== Sus scrofa Prolactin (PRL) [P01238] ==

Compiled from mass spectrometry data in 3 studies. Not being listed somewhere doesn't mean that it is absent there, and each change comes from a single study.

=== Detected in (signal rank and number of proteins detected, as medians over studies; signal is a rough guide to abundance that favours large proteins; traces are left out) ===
  adenohypophysis — #10 of 2600 (1 study)
  anterior pituitary cells — #140 of 6400 (1 study)
  endometrium — #3500 of 5100 (1 study)